Title: TCDM_03177 Aldehyde dehydrogenase, Trypanosoma cruzi [V5BU29]

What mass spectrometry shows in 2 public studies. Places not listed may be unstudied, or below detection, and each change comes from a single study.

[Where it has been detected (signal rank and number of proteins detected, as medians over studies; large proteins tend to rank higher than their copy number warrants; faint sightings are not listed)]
  cultured cells: #770 of 3700 (1 study)

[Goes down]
  metacyclic trypomastigotes vs epimastigotes — Trypanosoma cruzi Sylvio X10 metacyclic trypomastigotes purified from culture vs Trypanosoma cruzi Sylvio X10 epimastigotes from axenic culture — 1.8-fold (n=4)
  amastigotes vs epimastigotes — Trypanosoma cruzi Sylvio X10 amastigotes purified from infected H9-C2 cardiomyocyte cultures vs Trypanosoma cruzi Sylvio X10 epimastigotes from axenic culture — 1.5-fold (n=4)
  cell-derived trypomastigotes vs epimastigotes — Trypanosoma cruzi Sylvio X10 cell culture-derived trypomastigotes from infected H9-C2 cardiomyocyte cultures vs Trypanosoma cruzi Sylvio X10 epimastigotes from axenic culture — 3.5-fold (n=4)